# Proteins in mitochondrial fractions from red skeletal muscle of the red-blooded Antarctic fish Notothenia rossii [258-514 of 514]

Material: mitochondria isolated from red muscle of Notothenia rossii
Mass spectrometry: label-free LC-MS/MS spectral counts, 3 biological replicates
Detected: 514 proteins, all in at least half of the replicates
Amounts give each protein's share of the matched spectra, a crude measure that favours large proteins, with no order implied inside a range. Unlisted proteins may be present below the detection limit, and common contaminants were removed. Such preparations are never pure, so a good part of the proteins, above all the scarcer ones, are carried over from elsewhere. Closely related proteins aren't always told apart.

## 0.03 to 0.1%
XP_010764576.1 (ubiquinone biosynthesis protein COQ7 homolog); XP_010764690.1 (dynamin-like 120 kDa protein, mitochondrial); XP_010764848.1 (moesin isoform X1); XP_010765106.1 (apoptosis-inducing factor 1, mitochondrial-like); XP_010766059.1 (muscle-related coiled-coil protein-like); XP_010766123.1 (glutaminase liver isoform, mitochondrial-like); XP_010766151.1 (elongation factor 1-gamma-like); XP_010766286.1 (glycogen [starch] synthase, muscle); XP_010766365.1 (transgelin-3-like); XP_010766620.1 (proteasome subunit alpha type-5); XP_010766693.1 (cell division control protein 6 homolog, partial); XP_010766733.1 (T-complex protein 1 subunit eta); XP_010766874.1 (40S ribosomal protein S20); XP_010766977.1 (succinyl-CoA:3-ketoacid coenzyme A transferase 1, mitochondrial); XP_010767318.1 (carnitine O-acetyltransferase-like); XP_010767380.1 (vesicle-associated membrane protein-associated protein B/C-like isoform X1); XP_010768502.1 (sodium/potassium-transporting ATPase subunit alpha-3); XP_010768687.1 (alanine aminotransferase 2-like); XP_010769103.1 (nuclease-sensitive element-binding protein 1); XP_010769179.1 (patellin-2-like); XP_010769381.1 (sarcoplasmic/endoplasmic reticulum calcium ATPase 2-like); XP_010769976.1 (myosin-binding protein H); XP_010770130.1 (parvalbumin beta-like); XP_010770315.1 (histone H2B 1.2-like); XP_010770992.1 (troponin I, cardiac muscle-like); XP_010771148.1 (troponin C, skeletal muscle); XP_010771234.1 (superoxide dismutase); XP_010771394.1 (tropomyosin alpha-3 chain-like); XP_010771661.1 (titin-like, partial); XP_010771898.1 (fibrinogen alpha chain-like).
XP_010772473.1 (LOW QUALITY PROTEIN: calcium/calmodulin-dependent protein kinase type II subunit beta); XP_010772624.1 (annexin A4); XP_010772632.1 (methylmalonyl-CoA mutase, mitochondrial-like); XP_010772825.1 (malate dehydrogenase, cytoplasmic-like); XP_010772910.1 (protein disulfide-isomerase A3); XP_010773120.1 (apolipoprotein O-like); XP_010773277.1 (cystatin-B-like); XP_010773725.1 (synaptic vesicle membrane protein VAT-1 homolog); XP_010773777.1 (40S ribosomal protein S16 isoform X1); XP_010773841.1 (40S ribosomal protein S3a); XP_010773956.1 (reticulon-2-like); XP_010774042.1 (FK506-binding protein 1-like); XP_010774252.1 (keratin, type I cytoskeletal 18-like); XP_010774339.1 (ADP/ATP translocase 1); XP_010774396.1 (sarcoplasmic/endoplasmic reticulum calcium ATPase 1-like, partial); XP_010774627.1 (3-hydroxyisobutyrate dehydrogenase, mitochondrial-like, partial); XP_010774710.1 (proteasome activator complex subunit 2); XP_010774728.1 (chaperone activity of bc1 complex-like, mitochondrial, partial); XP_010774807.1 (LOW QUALITY PROTEIN: heat shock protein HSP 90-beta); XP_010774874.1 (neurofilament medium polypeptide-like); XP_010775089.1 (40S ribosomal protein S6); XP_010775315.1 (adseverin-like, partial); XP_010775379.1 (mitochondrial import receptor subunit TOM22 homolog); XP_010775450.1 (ATP synthase subunit delta, mitochondrial); XP_010776035.1 (apolipoprotein Eb-like); XP_010776310.1 (60S ribosomal protein L9); XP_010776344.1 (ceruloplasmin-like); XP_010776791.1 (titin-like, partial); XP_010776813.1 (dihydrolipoyllysine-residue acetyltransferase component of pyruvate dehydrogenase complex, mitochondrial-like); XP_010777784.1 (collagen alpha-2(VI) chain isoform X1).
XP_010778213.1 (pyruvate dehyrogenase phosphatase catalytic subunit 1); XP_010778292.1 (serpin A3-2-like); XP_010778520.1 (glyceraldehyde-3-phosphate dehydrogenase, testis-specific); XP_010778585.1 (LOW QUALITY PROTEIN: complement component C9); XP_010778644.1 (NADH dehydrogenase [ubiquinone] 1 beta subcomplex subunit 3); XP_010778749.1 (microtubule-associated protein RP/EB family member 1); XP_010778895.1 (long-chain specific acyl-CoA dehydrogenase, mitochondrial); XP_010779324.1 (mitochondrial import inner membrane translocase subunit Tim21); XP_010779541.1 (short-chain specific acyl-CoA dehydrogenase, mitochondrial); XP_010779546.1 (thioredoxin-dependent peroxide reductase, mitochondrial); XP_010780100.1 (stomatin-like protein 2, mitochondrial); XP_010780163.1 (guanine nucleotide-binding protein subunit beta-2-like 1); XP_010780824.1 (myosin-13-like); XP_010780845.1 (aspartate aminotransferase, mitochondrial); XP_010781347.1 (lysosome membrane protein 2-like isoform X2); XP_010781411.1 (F-actin-capping protein subunit alpha-1-like); XP_010781452.1 (kynurenine--oxoglutarate transaminase 3); XP_010781839.1 (cytochrome c oxidase assembly factor 3 homolog, mitochondrial); XP_010781840.1 (transitional endoplasmic reticulum ATPase); XP_010781917.1 (delta-1-pyrroline-5-carboxylate dehydrogenase, mitochondrial-like); XP_010781933.1 (apolipoprotein B-100-like, partial); XP_010782228.1 (mitochondrial fission process protein 1); XP_010782326.1 (NADH dehydrogenase [ubiquinone] 1 subunit C2-like); XP_010782566.1 (elongation factor 1-gamma, partial); XP_010783385.1 (EH domain-containing protein 2 isoform X1); XP_010783440.1 (aldehyde dehydrogenase, mitochondrial-like, partial); XP_010783514.1 (NADH dehydrogenase [ubiquinone] 1 beta subcomplex subunit 11, mitochondrial); XP_010783546.1 (troponin I, slow skeletal muscle-like); XP_010783780.1 (60S ribosomal protein L3-like); XP_010784107.1 (ras-related protein Rab-5C).
XP_010784120.1 (ubiquitin-conjugating enzyme E2 N); XP_010784168.1 (LOW QUALITY PROTEIN: phospholipid hydroperoxide glutathione peroxidase, mitochondrial); XP_010784742.1 (calpain small subunit 1); XP_010784793.1 (fatty acid-binding protein, brain-like); XP_010784946.1 (T-complex protein 1 subunit zeta); XP_010785038.1 (cytochrome b-c1 complex subunit 9); XP_010785044.1 (proline dehydrogenase 1, mitochondrial-like); XP_010785582.1 (peroxiredoxin-1-like); XP_010785730.1 (60S ribosomal protein L19); XP_010785969.1 (muscle-related coiled-coil protein-like, partial); XP_010786167.1 (prothrombin, partial); XP_010786349.1 (sulfide:quinone oxidoreductase, mitochondrial); XP_010786726.1 (glutathione S-transferase kappa 1-like); XP_010786834.1 (60S ribosomal protein L18); XP_010786881.1 (60S ribosomal protein L8); XP_010786978.1 (NADH dehydrogenase [ubiquinone] iron-sulfur protein 6, mitochondrial); XP_010787410.1 (ubiquinone biosynthesis monooxygenase COQ6); XP_010787537.1 (40S ribosomal protein S8-like, partial); XP_010787575.1 (heat shock protein beta-11-like); XP_010787914.1 (erlin-1); XP_010788185.1 (NADH dehydrogenase [ubiquinone] iron-sulfur protein 4, mitochondrial, partial); XP_010788403.1 (trifunctional enzyme subunit beta, mitochondrial-like, partial); XP_010788657.1 (60S ribosomal protein L7a, partial); XP_010788829.1 (ras-related protein Rab-10 isoform X2); XP_010789601.1 (myomesin-2-like, partial); XP_010789693.1 (cytosol aminopeptidase); XP_010789906.1 (succinyl-CoA:3-ketoacid coenzyme A transferase 1, mitochondrial-like, partial); XP_010790146.1 (titin-like, partial); XP_010790170.1 (nucleoside diphosphate kinase-like); XP_010790362.1 (titin-like, partial).
XP_010790462.1 (protein unc-45 homolog B); XP_010790549.1 (dihydrolipoyllysine-residue succinyltransferase component of 2-oxoglutarate dehydrogenase complex, mitochondrial); XP_010790667.1 (pyruvate dehydrogenase protein X component, mitochondrial, partial); XP_010790691.1 (peptidyl-prolyl cis-trans isomerase-like); XP_010790879.1 (obscurin-like); XP_010791001.1 (myosin heavy chain, fast skeletal muscle-like); XP_010791045.1 (retinol dehydrogenase 13-like isoform X1); XP_010791372.1 (NADH dehydrogenase [ubiquinone] iron-sulfur protein 8, mitochondrial-like, partial); XP_010792277.1 (creatine kinase B-type); XP_010792310.1 (actin, cytoplasmic 3-like); XP_010792329.1 (NADH dehydrogenase [ubiquinone] 1 beta subcomplex subunit 6); XP_010792452.1 (ras-related C3 botulinum toxin substrate 3, partial); XP_010792500.1 (titin-like); XP_010792965.1 (40S ribosomal protein S4); XP_010793340.1 (obg-like ATPase 1); XP_010793348.1 (serine/threonine-protein phosphatase 2A 65 kDa regulatory subunit A beta isoform); XP_010793424.1 (cathepsin D); XP_010793505.1 (protein transport protein Sec61 subunit beta); XP_010793603.1 (muscle-related coiled-coil protein-like); XP_010793736.1 (inter-alpha-trypsin inhibitor heavy chain H4-like); XP_010793781.1 (phosphoglycerate kinase-like); XP_010794016.1 (histone-lysine N-methyltransferase SMYD1); XP_010794954.1 (calcium/calmodulin-dependent protein kinase type II subunit beta-like); XP_010795081.1 (annexin A4-like); XP_010795529.1 (lumican); XP_010795548.1 (decorin-like); XP_010795693.1 (60S ribosomal protein L4); XP_010795730.1 (glutaryl-CoA dehydrogenase, mitochondrial-like); XP_010796181.1 (cytochrome c, partial).

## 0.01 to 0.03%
AAL99934.1 (IgM heavy chain secretory form); AAX19463.1 (TCP1-beta); tubb1 (Tubulin beta-1 chain); XP_010764230.1 (cat eye syndrome critical region protein 5); XP_010764689.1 (ATP-dependent RNA helicase DDX3X-like); XP_010765498.1 (ornithine aminotransferase, mitochondrial); XP_010765584.1 (6-phosphofructo-2-kinase/fructose-2,6-bisphosphatase 2); XP_010765655.1 (high mobility group-T protein-like); XP_010765856.1 (60S ribosomal protein L30); XP_010766277.1 (stress-70 protein, mitochondrial-like); XP_010766297.1 (transmembrane protein 11, mitochondrial); XP_010766311.1 (sarcoplasmic/endoplasmic reticulum calcium ATPase 1-like); XP_010766358.1 (isoleucine--tRNA ligase, mitochondrial); XP_010766370.1 (MICOS complex subunit Mic10-like); XP_010766571.1 (phosphoglucomutase-like protein 5).
XP_010766576.1 (muscle-related coiled-coil protein-like); XP_010766696.1 (LOW QUALITY PROTEIN: enoyl-CoA delta isomerase 2, mitochondrial-like, partial); XP_010766700.1 (palladin-like, partial); XP_010766811.1 (transmembrane protein 256); XP_010766839.1 (60S ribosomal protein L14); XP_010766866.1 (dehydrogenase/reductase SDR family member 4-like); XP_010767867.1 (talin-1-like, partial); XP_010767902.1 (hyaluronan and proteoglycan link protein 1); XP_010768595.1 (stress-70 protein, mitochondrial-like); XP_010768748.1 (40S ribosomal protein S15); XP_010770092.1 (transitional endoplasmic reticulum ATPase-like); XP_010770607.1 (single-stranded DNA-binding protein, mitochondrial); XP_010770997.1 (dynamin-1-like protein); XP_010771095.1 (60S ribosomal protein L26); XP_010771562.1 (glycogen debranching enzyme-like, partial).
XP_010771724.1 (profilin-2 isoform X1); XP_010771730.1 (lamin-B2); XP_010771883.1 (dihydropyrimidinase-related protein 3 isoform X1); XP_010772810.1 (aconitate hydratase, mitochondrial-like); XP_010772915.1 (sorting and assembly machinery component 50 homolog); XP_010773129.1 (transferrin receptor protein 1); XP_010773391.1 (ubiquinol-cytochrome-c reductase complex assembly factor 2); XP_010773644.1 (MICOS complex subunit MIC60); XP_010774059.1 (AFG3-like protein 2); XP_010774286.1 (kelch-like protein 41b); XP_010774335.1 (fatty acid-binding protein, intestinal); XP_010774833.1 (eukaryotic translation initiation factor 2 subunit 1); XP_010775191.1 (1,4-alpha-glucan-branching enzyme-like); XP_010775215.1 (collagen alpha-3(VI) chain-like); XP_010775487.1 (filamin-A-like, partial).
XP_010775829.1 (exportin-2); XP_010776294.1 (NADH dehydrogenase [ubiquinone] iron-sulfur protein 5); XP_010776577.1 (dolichyl-diphosphooligosaccharide--protein glycosyltransferase 48 kDa subunit); XP_010776969.1 (profilin-2-like); XP_010776996.1 (mitochondrial pyruvate carrier 2); XP_010777029.1 (protein-glutamine gamma-glutamyltransferase K-like, partial); XP_010777146.1 (propionyl-CoA carboxylase alpha chain, mitochondrial-like); XP_010777155.1 (thioredoxin-related transmembrane protein 1-like, partial); XP_010777308.1 (annexin A2); XP_010777310.1 (calcium uniporter protein, mitochondrial); XP_010777466.1 (carnitine O-acetyltransferase-like, partial); XP_010777725.1 (dolichyl-diphosphooligosaccharide--protein glycosyltransferase subunit 1); XP_010777740.1 (inter-alpha-trypsin inhibitor heavy chain H3-like); XP_010778322.1 (hemoglobin subunit zeta); XP_010778366.1 (ATP-dependent Clp protease proteolytic subunit, mitochondrial-like, partial).
XP_010778601.1 (heterogeneous nuclear ribonucleoprotein F-like); XP_010778629.1 (protein phosphatase PTC7 homolog); XP_010778764.1 (alanine aminotransferase 2-like, partial); XP_010780116.1 (ATP synthase-coupling factor 6, mitochondrial); XP_010780393.1 (T-complex protein 1 subunit epsilon); XP_010780547.1 (paraplegin); XP_010780889.1 (MICOS complex subunit MIC27); XP_010781417.1 (1-acyl-sn-glycerol-3-phosphate acyltransferase gamma); XP_010781656.1 (fructose-1,6-bisphosphatase isozyme 2-like); XP_010781949.1 (ubiquitin-like modifier-activating enzyme 1 isoform X2); XP_010782096.1 (14-3-3 protein beta/alpha-1); XP_010782208.1 (eukaryotic translation initiation factor 4H); XP_010782493.1 (GTP-binding protein SAR1b-like); XP_010783676.1 (T-complex protein 1 subunit delta-like); XP_010783683.1 (myosin-9-like).
XP_010783767.1 (NADH dehydrogenase [ubiquinone] 1 beta subcomplex subunit 10); XP_010783785.1 (40S ribosomal protein S12); XP_010783831.1 (alanine aminotransferase 1-like); XP_010783955.1 (four and a half LIM domains protein 1 isoform X1); XP_010785781.1 (troponin T, fast skeletal muscle isoforms-like, partial); XP_010785924.1 (nebulin-like, partial); XP_010786695.1 (reticulon-1 isoform X1); XP_010786828.1 (NADH dehydrogenase [ubiquinone] 1 alpha subcomplex subunit 3); XP_010786870.1 (golgin subfamily A member 6-like protein 22); XP_010787278.1 (angiotensinogen); XP_010787501.1 (60S ribosomal protein L5); XP_010787572.1 (methenyltetrahydrofolate synthase domain-containing protein isoform X1); XP_010788090.1 (complement component 1 Q subcomponent-binding protein, mitochondrial); XP_010788571.1 (T-complex protein 1 subunit gamma); XP_010788935.1 (ubiquitin carboxyl-terminal hydrolase isozyme L3).
XP_010789174.1 (adenosylhomocysteinase-like, partial); XP_010789617.1 (vesicle-associated membrane protein-associated protein A-like, partial); XP_010790676.1 (probable 2-oxoglutarate dehydrogenase E1 component DHKTD1, mitochondrial); XP_010791188.1 (alcohol dehydrogenase class-3); XP_010791754.1 (ras-related protein Rab-1A); XP_010791811.1 (60S ribosomal protein L23a); XP_010792229.1 (39S ribosomal protein L9, mitochondrial isoform X1); XP_010792412.1 (stomatin-like protein 2, mitochondrial); XP_010792501.1 (titin-like); XP_010792572.1 (2-amino-3-ketobutyrate coenzyme A ligase, mitochondrial); XP_010792793.1 (cytochrome c); XP_010792844.1 (complement C4-like); XP_010794637.1 (LOW QUALITY PROTEIN: sodium/potassium-transporting ATPase subunit alpha-1-like); XP_010795098.1 (peptidyl-prolyl cis-trans isomerase A-like); XP_010795330.1 (carnitine O-acetyltransferase-like).
XP_010795420.1 (synaptic vesicle membrane protein VAT-1 homolog); XP_010795678.1 (LOW QUALITY PROTEIN: adenylosuccinate lyase); XP_010796172.1 (40S ribosomal protein S19).